Protein content of mouse brown adipose tissue from wild-type animals on chow diet [1-418 of 1672]

Interscapular brown adipose tissue was taken from wild-type mice kept on a standard chow diet. These animals served as controls in a study of SLC35A4-MP, a mitochondrial microprotein encoded by an upstream open reading frame of the Slc35a4 mRNA. Brown fat burns fatty acids in its many mitochondria to produce heat, so lipid-handling and mitochondrial enzymes are expected to be prominent.

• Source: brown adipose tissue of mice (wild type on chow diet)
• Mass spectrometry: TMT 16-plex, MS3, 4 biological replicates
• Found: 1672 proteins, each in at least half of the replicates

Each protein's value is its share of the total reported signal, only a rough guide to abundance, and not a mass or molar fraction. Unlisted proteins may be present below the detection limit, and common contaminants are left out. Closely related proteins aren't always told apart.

Fasn (Fatty acid synthase): 3.4%; Fabp4 (Fatty acid-binding protein, adipocyte): 2.2%; Hadha (Trifunctional enzyme subunit alpha, mitochondrial): 1.5%; Tkt (Transketolase): 1.4%; Eno1 (Alpha-enolase): 1.3%; Aco2 (Aconitate hydratase, mitochondrial): 1.2%; Gpd1 (Glycerol-3-phosphate dehydrogenase [NAD(+)], cytoplasmic): 1.1%; Pkm (Pyruvate kinase PKM): 1.1%; Acaa2 (3-ketoacyl-CoA thiolase, mitochondrial): 1%; Acly (ATP-citrate synthase): 0.9%; Hspd1 (60 kDa heat shock protein, mitochondrial): 0.8%; Vim (Vimentin): 0.72%; Hadhb (Trifunctional enzyme subunit beta, mitochondrial): 0.68%; Etfb (Electron transfer flavoprotein subunit beta): 0.68%; Dld (Dihydrolipoyl dehydrogenase, mitochondrial): 0.67%; Aldoa (Fructose-bisphosphate aldolase A): 0.66%; Sucla2 (Succinate--CoA ligase [ADP-forming] subunit beta, mitochondrial): 0.65%; Ogdh (2-oxoglutarate dehydrogenase complex component E1): 0.64%; Eci1 (Enoyl-CoA delta isomerase 1, mitochondrial): 0.62%; Acadl (Long-chain specific acyl-CoA dehydrogenase, mitochondrial): 0.61%; Idh3a (Isocitrate dehydrogenase [NAD] subunit alpha, mitochondrial): 0.57%; Pgk1 (Phosphoglycerate kinase 1): 0.55%.
Aldoart1 (Fructose-bisphosphate aldolase): 0.54%; Etfa (Electron transfer flavoprotein subunit alpha, mitochondrial): 0.53%; H3-5 (Histone H3.3C): 0.52%; Mdh2 (Malate dehydrogenase, mitochondrial): 0.52%; Gapdh (Glyceraldehyde-3-phosphate dehydrogenase): 0.51%; H3c2 (Histone H3.2): 0.5%; H3c1 (Histone H3.1): 0.49%; Decr1 (2,4-dienoyl-CoA reductase [(3E)-enoyl-CoA-producing], mitochondrial): 0.49%; Gm3839 (Glyceraldehyde-3-phosphate dehydrogenase): 0.48%; Gm10358 (Glyceraldehyde-3-phosphate dehydrogenase): 0.48%; Gpd2 (Glycerol-3-phosphate dehydrogenase, mitochondrial): 0.48%; Acadm (Medium-chain specific acyl-CoA dehydrogenase, mitochondrial): 0.46%; Cs (Citrate synthase, mitochondrial): 0.45%; Acaca (Acetyl-CoA carboxylase 1): 0.45%; Pc (Pyruvate carboxylase, mitochondrial): 0.45%; Acta2 (Actin, aortic smooth muscle): 0.45%; Actg2 (Actin, gamma-enteric smooth muscle): 0.45%; Ca3 (Carbonic anhydrase 3): 0.44%; Acadvl (Very long-chain specific acyl-CoA dehydrogenase, mitochondrial): 0.43%; Pdha1 (Pyruvate dehydrogenase E1 component subunit alpha, somatic form, mitochondrial): 0.41%; Atp5f1a (ATP synthase F(1) complex subunit alpha, mitochondrial): 0.41%; Tf (Serotransferrin): 0.41%.
Immt (MICOS complex subunit Mic60): 0.41%; Myh13 (Myosin, heavy polypeptide 13, skeletal muscle): 0.4%; Actb (Actin, cytoplasmic 1): 0.4%; Cycs (Cytochrome c, somatic): 0.39%; Pdhb (Pyruvate dehydrogenase E1 component subunit beta, mitochondrial): 0.36%; Sdha (Succinate dehydrogenase [ubiquinone] flavoprotein subunit, mitochondrial): 0.36%; Ndufs1 (NADH-ubiquinone oxidoreductase 75 kDa subunit, mitochondrial): 0.36%; Myh3 (Myosin-3): 0.36%; Mdh1 (Malate dehydrogenase, cytoplasmic): 0.36%; Tpm2 (Tropomyosin beta chain): 0.34%; Uqcrc1 (Cytochrome b-c1 complex subunit 1, mitochondrial): 0.34%; Tpm1 (Tropomyosin alpha-1 chain): 0.33%; Echs1 (Enoyl-CoA hydratase, mitochondrial): 0.33%; Ehd2 (EH domain-containing protein 2): 0.33%; Uqcrh (Cytochrome b-c1 complex subunit 6, mitochondrial): 0.32%; Acsl1 (Long-chain-fatty-acid--CoA ligase 1): 0.32%; Myh9 (Myosin-9): 0.32%; Ppia (Peptidyl-prolyl cis-trans isomerase A): 0.31%; Hspa9 (Stress-70 protein, mitochondrial): 0.31%; Taldo1 (Transaldolase): 0.31%; H4c1 (Histone H4): 0.31%; Aldh6a1 (Methylmalonate-semialdehyde/malonate-semialdehyde dehydrogenase [acylating], mitochondrial): 0.3%.
Eef1a1 (Elongation factor 1-alpha 1): 0.3%; Hadh (Hydroxyacyl-coenzyme A dehydrogenase, mitochondrial): 0.3%; Atp2a1 (Sarcoplasmic/endoplasmic reticulum calcium ATPase 1): 0.29%; Uqcrc2 (Cytochrome b-c1 complex subunit 2, mitochondrial): 0.29%; Suclg1 (Succinate--CoA ligase [ADP/GDP-forming] subunit alpha, mitochondrial): 0.28%; Hbb-b2 (Hemoglobin subunit beta-2): 0.28%; Anxa5 (Annexin A5): 0.28%; Slc25a5 (ADP/ATP translocase 2): 0.28%; Acads (Short-chain specific acyl-CoA dehydrogenase, mitochondrial): 0.28%; Prdx5 (Peroxiredoxin-5, mitochondrial): 0.28%; Anxa6 (Annexin A6): 0.28%; Col6a3 (Collagen, type VI, alpha 3): 0.28%; Acat1 (Acetyl-CoA acetyltransferase, mitochondrial): 0.27%; Idh3b (Isocitrate dehydrogenase): 0.26%; Hbb-y (Hemoglobin subunit epsilon-Y2): 0.26%; Pygl (Glycogen phosphorylase, liver form): 0.26%; Dlat (Dihydrolipoyllysine-residue acetyltransferase component of pyruvate dehydrogenase complex, mitochondrial): 0.25%; Me1 (NADP-dependent malic enzyme): 0.25%; Fh (Fumarate hydratase, mitochondrial): 0.25%; Eef2 (Elongation factor 2): 0.24%; Slc25a4 (ADP/ATP translocase 1): 0.24%; Sdhb (Succinate dehydrogenase [ubiquinone] iron-sulfur subunit, mitochondrial): 0.24%.
Plin1 (Perilipin-1): 0.23%; Glul (Glutamine synthetase): 0.23%; Csl (Citrate synthase): 0.23%; Cpt2 (Carnitine O-palmitoyltransferase 2, mitochondrial): 0.23%; Gatd3 (Glutamine amidotransferase-like class 1 domain-containing protein 3, mitochondrial): 0.23%; Aldh2 (Aldehyde dehydrogenase, mitochondrial): 0.23%; Aldoart2 (Fructose-bisphosphate aldolase): 0.22%; Ckm (Creatine kinase M-type): 0.22%; Sptbn1 (Spectrin beta chain, non-erythrocytic 1): 0.22%; Hsp90ab1 (Heat shock protein HSP 90-beta): 0.22%; Ldha (L-lactate dehydrogenase A chain): 0.21%; Pgd (6-phosphogluconate dehydrogenase, decarboxylating): 0.21%; Sptan1 (Spectrin alpha chain, non-erythrocytic 1): 0.21%; Prkar2b (cAMP-dependent protein kinase type II-beta regulatory subunit): 0.2%; Hspa8 (Heat shock cognate 71 kDa protein): 0.2%; Uqcrfs1 (Cytochrome b-c1 complex subunit Rieske, mitochondrial): 0.19%; Idh2 (Isocitrate dehydrogenase [NADP], mitochondrial): 0.19%; Ywhag (14-3-3 protein gamma): 0.19%; Tpi1 (Triosephosphate isomerase): 0.19%; Gpi (Glucose-6-phosphate isomerase): 0.19%; Hist2h2aa1 (Histone H2A type 2-A): 0.19%; Nme2 (Nucleoside diphosphate kinase B): 0.19%.
H2ac20 (Histone H2A type 2-C): 0.19%; G6pdx (Glucose-6-phosphate 1-dehydrogenase X): 0.19%; Hspe1 (10 kDa heat shock protein, mitochondrial): 0.18%; Cox5a (Cytochrome c oxidase subunit 5A, mitochondrial): 0.18%; Eno3 (Beta-enolase): 0.18%; H1-3 (Histone H1.3): 0.18%; Atp5f1b (ATP synthase F(1) complex catalytic subunit beta, mitochondrial): 0.18%; H1-2 (Histone H1.2): 0.18%; Nme1 (Nucleoside diphosphate kinase A): 0.18%; Tpm3-rs7 (Tropomyosin 3, related sequence 7): 0.18%; Acot2 (Acyl-coenzyme A thioesterase 2, mitochondrial): 0.18%; Ces1d (Carboxylesterase 1D): 0.18%; Hspe1-rs1 (CPN10-like protein): 0.18%; Tpm3 (Tropomyosin alpha-3 chain): 0.17%; Ogdhl (Oxoglutarate dehydrogenase (succinyl-transferring)): 0.17%; Hbz (Hemoglobin subunit zeta): 0.17%; Apoa1 (Apolipoprotein A-I): 0.17%; Ttn (Titin): 0.17%; Actbl2 (Beta-actin-like protein 2): 0.17%; Tufm (Elongation factor Tu, mitochondrial): 0.16%; Pgk2 (Phosphoglycerate kinase 2): 0.16%; Clybl (Citramalyl-CoA lyase, mitochondrial): 0.16%.
Opa1 (Dynamin-like GTPase OPA1, mitochondrial): 0.16%; Pcca (Propionyl-CoA carboxylase alpha chain, mitochondrial): 0.16%; Crat (Carnitine O-acetyltransferase): 0.15%; Ak2 (Adenylate kinase 2, mitochondrial): 0.15%; Letm1 (Mitochondrial proton/calcium exchanger protein): 0.15%; Cyct (Cytochrome c, testis-specific): 0.15%; Hspa5 (Endoplasmic reticulum chaperone BiP): 0.15%; Idh1 (Isocitrate dehydrogenase [NADP] cytoplasmic): 0.15%; Ech1 (Delta(3,5)-Delta(2,4)-dienoyl-CoA isomerase, mitochondrial): 0.15%; H1-4 (Histone H1.4): 0.14%; Vdac1 (Non-selective voltage-gated ion channel VDAC1): 0.14%; Gpd1l (Glycerol-3-phosphate dehydrogenase 1-like protein): 0.14%; Pzp (Pregnancy zone protein): 0.14%; Vcp (Transitional endoplasmic reticulum ATPase): 0.14%; Ldhb (L-lactate dehydrogenase B chain): 0.14%; Aldoc (Fructose-bisphosphate aldolase C): 0.14%; Aifm1 (Apoptosis-inducing factor 1, mitochondrial): 0.14%; Lmna (Prelamin-A/C): 0.14%; Pgam1 (Phosphoglycerate mutase 1): 0.14%; Myh11 (Myosin-11): 0.14%; Anxa2 (Annexin A2): 0.13%; Etfdh (Electron transfer flavoprotein-ubiquinone oxidoreductase, mitochondrial): 0.13%.
Ndufa4 (Cytochrome c oxidase subunit NDUFA4): 0.13%; Ivd (Isovaleryl-CoA dehydrogenase, mitochondrial): 0.13%; Serpina1a (Alpha-1-antitrypsin 1-1): 0.13%; Atp2a2 (Sarcoplasmic/endoplasmic reticulum calcium ATPase 2): 0.13%; Des (Desmin): 0.13%; Msn (Moesin): 0.13%; Serpina1c (Alpha-1-antitrypsin 1-3): 0.13%; Ahnak (AHNAK nucleoprotein (desmoyokin)): 0.12%; Cpt1b (Carnitine O-palmitoyltransferase 1, muscle isoform): 0.12%; Ndufa7 (NADH dehydrogenase [ubiquinone] 1 alpha subcomplex subunit 7): 0.12%; Ucp1 (Mitochondrial brown fat uncoupling protein 1): 0.12%; Pccb (Propionyl-CoA carboxylase beta chain, mitochondrial): 0.12%; Ndufa10 (NADH dehydrogenase [ubiquinone] 1 alpha subcomplex subunit 10, mitochondrial): 0.12%; Cox5b (Cytochrome c oxidase subunit 5B, mitochondrial): 0.12%; Myl1 (Myosin light chain 1/3, skeletal muscle isoform): 0.12%; Ndufv1 (NADH dehydrogenase [ubiquinone] flavoprotein 1, mitochondrial): 0.12%; Hspg2 (Basement membrane-specific heparan sulfate proteoglycan core protein): 0.12%; Coq8a (Atypical kinase COQ8A, mitochondrial): 0.12%; Hk2 (Hexokinase-2): 0.11%; Myl11 (Myosin regulatory light chain 11): 0.11%; Tnnt3 (Troponin T, fast skeletal muscle): 0.11%; Slc25a1 (Tricarboxylate transport protein, mitochondrial): 0.11%.
Eno2 (Gamma-enolase): 0.11%; H2bc7 (Histone H2B type 1-F/J/L): 0.11%; Myh7b (Myosin-7B): 0.11%; Ndufa13 (NADH dehydrogenase [ubiquinone] 1 alpha subcomplex subunit 13): 0.11%; H2bc12 (Histone H2B type 1-K): 0.11%; Acacb (Acetyl-CoA carboxylase 2): 0.11%; Hist1h2bp (Histone H2B type 1-P): 0.11%; Cd36 (Platelet glycoprotein 4): 0.11%; Lonp1 (Lon protease homolog, mitochondrial): 0.11%; H2bc3 (Histone H2B type 1-B): 0.11%; Trap1 (Heat shock protein 75 kDa, mitochondrial): 0.11%; Sod2 (Superoxide dismutase [Mn], mitochondrial): 0.11%; Idh3g (Isocitrate dehydrogenase [NAD] subunit gamma 1, mitochondrial): 0.11%; Serpina1d (Alpha-1-antitrypsin 1-4): 0.11%; Lipe (Hormone-sensitive lipase): 0.11%; H2bc26 (Histone H2B type 3-B): 0.11%; Serpina1e (Alpha-1-antitrypsin 1-5): 0.11%; Pgm1 (Phosphoglucomutase-1): 0.1%; Slc25a31 (ADP/ATP translocase 4): 0.1%; Dbi (Acyl-CoA-binding protein): 0.1%; Cavin1 (Caveolae-associated protein 1): 0.1%; Mccc2 (Methylcrotonoyl-CoA carboxylase beta chain, mitochondrial): 0.1%.
H2bu2 (H2B.U histone 2): 0.1%; Ugp2 (UTP--glucose-1-phosphate uridylyltransferase): 0.1%; Lgals1 (Galectin-1): 0.1%; Hibadh (3-hydroxyisobutyrate dehydrogenase, mitochondrial): 0.1%; Aoc3 (Amine oxidase [copper-containing] 3): 0.1%; Serpina1b (Alpha-1-antitrypsin 1-2): 0.1%; Pfn1 (Profilin-1): 0.1%; Cat (Catalase): 0.099%; Glud1 (Glutamate dehydrogenase 1, mitochondrial): 0.098%; Ywhab (14-3-3 protein beta/alpha): 0.098%; Rps8 (Small ribosomal subunit protein eS8): 0.097%; Col6a1 (Collagen alpha-1(VI) chain): 0.097%; Aldh9a1 (4-trimethylaminobutyraldehyde dehydrogenase): 0.096%; Dbt (Lipoamide acyltransferase component of branched-chain alpha-keto acid dehydrogenase complex, mitochondrial): 0.094%; Timm44 (Mitochondrial import inner membrane translocase subunit TIM44): 0.093%; Acot1 (Acyl-coenzyme A thioesterase 1): 0.093%; Mug1 (Murinoglobulin-1): 0.093%; Eef1a2 (Elongation factor 1-alpha 2): 0.093%; Ndufb10 (NADH dehydrogenase [ubiquinone] 1 beta subcomplex subunit 10): 0.092%; Ndufa5 (NADH dehydrogenase [ubiquinone] 1 alpha subcomplex subunit 5): 0.092%; Ywhaz (14-3-3 protein zeta/delta): 0.091%; H2bc1 (Histone H2B type 1-A): 0.09%.
Chchd3 (MICOS complex subunit Mic19): 0.09%; Mecr (Enoyl-[acyl-carrier-protein] reductase, mitochondrial): 0.089%; Actn4 (Alpha-actinin-4): 0.089%; Hsp90aa1 (Heat shock protein HSP 90-alpha): 0.088%; Pdhx (Pyruvate dehydrogenase protein X component, mitochondrial): 0.087%; Tln1 (Talin-1): 0.087%; Mtco2 (Cytochrome c oxidase subunit 2): 0.087%; Pdia3 (Protein disulfide-isomerase A3): 0.086%; Prdx2 (Peroxiredoxin-2): 0.086%; Hibch (3-hydroxyisobutyryl-CoA hydrolase, mitochondrial): 0.085%; Ndufs8 (NADH dehydrogenase [ubiquinone] iron-sulfur protein 8, mitochondrial): 0.085%; Pygm (Glycogen phosphorylase, muscle form): 0.085%; Ppa1 (Inorganic pyrophosphatase): 0.084%; Bcap31 (B-cell receptor-associated protein 31): 0.084%; H1-5 (Histone H1.5): 0.084%; Lum (Lumican): 0.084%; Ndufs2 (NADH dehydrogenase [ubiquinone] iron-sulfur protein 2, mitochondrial): 0.084%; Ahsg (Alpha-2-HS-glycoprotein): 0.084%; H2bc14 (Histone H2B type 1-M): 0.083%; Phb1 (Prohibitin 1): 0.082%; Ppib (Peptidyl-prolyl cis-trans isomerase B): 0.081%; H2bc9 (Histone H2B type 1-H): 0.08%.
H2bc18 (Histone H2B type 2-B): 0.08%; Hsp90b1 (Endoplasmin): 0.079%; Gstm1 (Glutathione S-transferase Mu 1): 0.078%; Oxct1 (Succinyl-CoA:3-ketoacid coenzyme A transferase 1, mitochondrial): 0.078%; H2bc21 (Histone H2B type 2-E): 0.078%; Cav1 (Caveolin-1): 0.078%; Cox4i1 (Cytochrome c oxidase subunit 4 isoform 1, mitochondrial): 0.077%; Rpl7a (Large ribosomal subunit protein eL8): 0.077%; Cfl1 (Cofilin-1): 0.077%; H2ac4 (Histone H2A type 1-B): 0.077%; Ywhae (14-3-3 protein epsilon): 0.076%; Uba1 (Ubiquitin-like modifier-activating enzyme 1): 0.076%; Dcn (Decorin): 0.076%; H2ac15 (Histone H2A type 1-K): 0.076%; Rpl8 (Large ribosomal subunit protein uL2): 0.076%; Mccc1 (Methylcrotonoyl-CoA carboxylase subunit alpha, mitochondrial): 0.075%; Actn3 (Alpha-actinin-3): 0.075%; Pck1 (Phosphoenolpyruvate carboxykinase, cytosolic [GTP]): 0.075%; Tubb4b (Tubulin beta-4B chain): 0.074%; Ndufs3 (NADH dehydrogenase [ubiquinone] iron-sulfur protein 3, mitochondrial): 0.073%; Ca2 (Carbonic anhydrase 2): 0.073%; Ndufa9 (NADH dehydrogenase [ubiquinone] 1 alpha subcomplex subunit 9, mitochondrial): 0.072%.
Ywhaq (14-3-3 protein theta): 0.072%; Rps19 (Small ribosomal subunit protein eS19): 0.072%; Suclg2 (Succinate--CoA ligase [GDP-forming] subunit beta, mitochondrial): 0.072%; Rpl13a (Large ribosomal subunit protein uL13): 0.071%; Ndufa6 (NADH dehydrogenase [ubiquinone] 1 alpha subcomplex subunit 6): 0.07%; Lrpprc (Leucine-rich PPR motif-containing protein, mitochondrial): 0.07%; Dhdh (Trans-1,2-dihydrobenzene-1,2-diol dehydrogenase): 0.07%; Aldob (Fructose-bisphosphate aldolase B): 0.069%; Hpx (Hemopexin): 0.069%; Vwa8 (von Willebrand factor A domain-containing protein 8): 0.069%; Fabp5 (Fatty acid-binding protein 5): 0.068%; Cltc (Clathrin heavy chain 1): 0.068%; Cisd1 (CDGSH iron-sulfur domain-containing protein 1): 0.068%; Serpinh1 (Serpin H1): 0.067%; Fbn1 (Fibrillin-1): 0.066%; Cox6b1 (Cytochrome c oxidase subunit 6B1): 0.066%; Ptms (Parathymosin): 0.065%; Rpl29 (Large ribosomal subunit protein eL29): 0.065%; Grpel1 (GrpE protein homolog 1, mitochondrial): 0.064%; Hsdl2 (Hydroxysteroid dehydrogenase-like protein 2): 0.064%; Prdx1 (Peroxiredoxin-1): 0.064%; Bphl (Serine hydrolase BPHL): 0.064%.
Nefl (Neurofilament light polypeptide): 0.063%; Dlst (Dihydrolipoyllysine-residue succinyltransferase component of 2-oxoglutarate dehydrogenase complex, mitochondrial): 0.063%; Slc25a3 (Solute carrier family 25 member 3): 0.062%; Ces1c (Carboxylesterase 1C): 0.062%; Atad3a (ATPase family AAA domain-containing protein 3A): 0.062%; Nefh (Neurofilament heavy polypeptide): 0.059%; Thrsp (Thyroid hormone-inducible hepatic protein): 0.059%; Nampt (Nicotinamide phosphoribosyltransferase): 0.059%; H2ac21 (Histone H2A type 2-B): 0.059%; Nefm (Neurofilament medium polypeptide): 0.059%; Myo1c (Unconventional myosin-Ic): 0.059%; Cct2 (T-complex protein 1 subunit beta): 0.059%; Vdac2 (Non-selective voltage-gated ion channel VDAC2): 0.059%; Rpl6 (Large ribosomal subunit protein eL6): 0.059%; Tubb4a (Tubulin beta-4A chain): 0.059%; Prdx6 (Peroxiredoxin-6): 0.059%; Lamc1 (Laminin subunit gamma-1): 0.058%; Pfkl (ATP-dependent 6-phosphofructokinase, liver type): 0.058%; Gfap (Glial fibrillary acidic protein): 0.058%; Ina (Alpha-internexin): 0.058%; Ppp2r1a (Serine/threonine-protein phosphatase 2A 65 kDa regulatory subunit A alpha isoform): 0.058%; Ctsd (Cathepsin D): 0.057%.
Tubb5 (Tubulin beta-5 chain): 0.057%; Uqcrb (Cytochrome b-c1 complex subunit 7): 0.056%; Pgam2 (Phosphoglycerate mutase 2): 0.056%; Pygb (Glycogen phosphorylase, brain form): 0.056%; H2ax (Histone H2AX): 0.056%; H1-6 (Histone H1t): 0.056%; H2aj (Histone H2A.J): 0.056%; Ephx2 (Bifunctional epoxide hydrolase 2): 0.056%; Macroh2a1 (Core histone macro-H2A.1): 0.055%; Hmgb1 (High mobility group protein B1): 0.055%; Ehd1 (EH domain-containing protein 1): 0.055%; Tubb2a (Tubulin beta-2A chain): 0.055%; Serpina3k (Serine protease inhibitor A3K): 0.055%; Hsd17b10 (3-hydroxyacyl-CoA dehydrogenase type-2): 0.055%; H1-0 (Histone H1.0): 0.054%; Scp2 (Sterol carrier protein 2): 0.054%; Aco1 (Cytoplasmic aconitate hydratase): 0.054%; Mug2 (Murinoglobulin-2): 0.054%; Q91V76 (Ester hydrolase C11orf54 homolog): 0.053%; Rdx (Radixin): 0.053%; Rpl7 (Large ribosomal subunit protein uL30): 0.053%; Ndufs5 (NADH dehydrogenase [ubiquinone] iron-sulfur protein 5): 0.052%.
Tnni2 (Troponin I, fast skeletal muscle): 0.052%; Acot13 (Acyl-coenzyme A thioesterase 13): 0.052%; Ak1 (Adenylate kinase isoenzyme 1): 0.051%; Atp5pd (ATP synthase peripheral stalk subunit d, mitochondrial): 0.051%; Samm50 (Sorting and assembly machinery component 50 homolog): 0.051%; Rpl3 (Large ribosomal subunit protein uL3): 0.05%; Mmut (Methylmalonyl-CoA mutase, mitochondrial): 0.05%; Fmo1 (Flavin-containing monooxygenase 1): 0.05%; Gnb2 (Guanine nucleotide-binding protein G(I)/G(S)/G(T) subunit beta-2): 0.05%; Rpl15 (Large ribosomal subunit protein eL15): 0.05%; Bgn (Biglycan): 0.05%; Aoc2 (Amine oxidase [copper-containing] 2): 0.049%; Tuba1c (Tubulin alpha-1C chain): 0.049%; Acadsb (Short/branched chain specific acyl-CoA dehydrogenase, mitochondrial): 0.049%; Tuba1b (Tubulin alpha-1B chain): 0.049%; Vcl (Vinculin): 0.049%; Rplp0 (Large ribosomal subunit protein uL10): 0.049%; Aacs (Acetoacetyl-CoA synthetase): 0.049%; Col6a2 (Collagen alpha-2(VI) chain): 0.049%; Atp5f1c (ATP synthase F(1) complex subunit gamma, mitochondrial): 0.048%; Ttr (Transthyretin): 0.048%; Ndufv2 (NADH dehydrogenase [ubiquinone] flavoprotein 2, mitochondrial): 0.048%.
Atp1a2 (Sodium/potassium-transporting ATPase subunit alpha-2): 0.048%; Prxl2a (Peroxiredoxin-like 2A): 0.048%; Rps4x (Small ribosomal subunit protein eS4): 0.047%; Tuba1a (Tubulin alpha-1A chain): 0.047%; Uqcr10 (Cytochrome b-c1 complex subunit 9): 0.047%; Phb2 (Prohibitin-2): 0.047%; Gbe1 (1,4-alpha-glucan-branching enzyme): 0.047%; Slc25a20 (Mitochondrial carnitine/acylcarnitine carrier protein): 0.047%; Svs2 (Seminal vesicle secretory protein 2): 0.046%; Septin7 (Septin-7): 0.046%; Ndufa8 (NADH dehydrogenase [ubiquinone] 1 alpha subcomplex subunit 8): 0.046%; Apoa2 (Apolipoprotein A-II): 0.046%; Myh10 (Myosin-10): 0.046%; Prelp (Prolargin): 0.045%; Tgm2 (Protein-glutamine gamma-glutamyltransferase 2): 0.045%; Gsn (Gelsolin): 0.045%; Fabp3 (Fatty acid-binding protein, heart): 0.045%; Prkar2a (cAMP-dependent protein kinase type II-alpha regulatory subunit): 0.045%; Rps24 (Small ribosomal subunit protein eS24): 0.045%; Ak3 (GTP:AMP phosphotransferase AK3, mitochondrial): 0.044%; Gdi2 (Rab GDP dissociation inhibitor beta): 0.044%; Rpl31 (Large ribosomal subunit protein eL31): 0.044%.
Cox7a1 (Cytochrome c oxidase subunit 7A1, mitochondrial): 0.044%; Gnb1 (Guanine nucleotide-binding protein G(I)/G(S)/G(T) subunit beta-1): 0.044%; Pon3 (Serum paraoxonase/lactonase 3): 0.044%; Prdx3 (Thioredoxin-dependent peroxide reductase, mitochondrial): 0.043%; Vdac3 (Non-selective voltage-gated ion channel VDAC3): 0.043%; H2az1 (Histone H2A.Z): 0.043%; Adhfe1 (Hydroxyacid-oxoacid transhydrogenase, mitochondrial): 0.043%; Uqcrq (Cytochrome b-c1 complex subunit 8): 0.043%; Ndufb4 (NADH dehydrogenase [ubiquinone] 1 beta subcomplex subunit 4): 0.043%; Txnrd2 (Thioredoxin reductase 2, mitochondrial): 0.043%; Tmed10 (Transmembrane emp24 domain-containing protein 10): 0.043%; Prkcsh (Glucosidase 2 subunit beta): 0.042%; Eef1g (Elongation factor 1-gamma): 0.042%; Rps18 (Small ribosomal subunit protein uS13): 0.041%; Psme1 (Proteasome activator complex subunit 1): 0.041%; Auh (Methylglutaconyl-CoA hydratase, mitochondrial): 0.041%; Gstm2 (Glutathione S-transferase Mu 2): 0.041%; Hsd17b12 (Very-long-chain 3-oxoacyl-CoA reductase): 0.041%; Aldh4a1 (Delta-1-pyrroline-5-carboxylate dehydrogenase, mitochondrial): 0.041%; Cisd3 (CDGSH iron-sulfur domain-containing protein 3, mitochondrial): 0.041%; Got2 (Aspartate aminotransferase, mitochondrial): 0.041%; Fgg (Fibrinogen gamma chain): 0.041%.
Ces1b (Carboxylic ester hydrolase): 0.04%; Ces1 (Liver carboxylesterase 1): 0.04%; Svs3a (Seminal vesicle secretory protein 3A): 0.04%; Gm7298 (Predicted gene 7298): 0.039%; Myl6 (Myosin light polypeptide 6): 0.039%; Capzb (F-actin-capping protein subunit beta): 0.039%; Kng1 (Kininogen-1): 0.039%; Fkbp3 (Peptidyl-prolyl cis-trans isomerase FKBP3): 0.039%; Acsl5 (Long-chain-fatty-acid--CoA ligase 5): 0.039%; Apoa4 (Apolipoprotein A-IV): 0.039%; Ndufb5 (NADH dehydrogenase [ubiquinone] 1 beta subcomplex subunit 5, mitochondrial): 0.039%; Pfkp (ATP-dependent 6-phosphofructokinase, platelet type): 0.039%; Pdha2 (Pyruvate dehydrogenase E1 component subunit alpha, testis-specific form, mitochondrial): 0.038%; Park7 (Parkinson disease protein 7 homolog): 0.038%; Psma7 (Proteasome subunit alpha type-7): 0.038%; Acad12 (Acyl-Coenzyme A dehydrogenase family, member 12): 0.038%; Mybpc1 (Myosin-binding protein C, slow-type): 0.037%; Kgd4 (Alpha-ketoglutarate dehydrogenase component 4): 0.037%; Ndufs4 (NADH dehydrogenase [ubiquinone] iron-sulfur protein 4, mitochondrial): 0.037%; Rps12 (Small ribosomal subunit protein eS12): 0.037%; Apmap (Adipocyte plasma membrane-associated protein): 0.037%; Atp5po (ATP synthase peripheral stalk subunit OSCP, mitochondrial): 0.036%.

Fatty acid synthase, adipocyte fatty acid-binding protein and ATP-citrate synthase rank near the top, alongside mitochondrial β-oxidation enzymes (Hadha, Hadhb, Acaa2, Acadl) and TCA-cycle enzymes. These reflect active lipid synthesis and oxidation in this tissue. Blood and skeletal muscle proteins are also abundant, so the samples likely include some blood and adjacent muscle.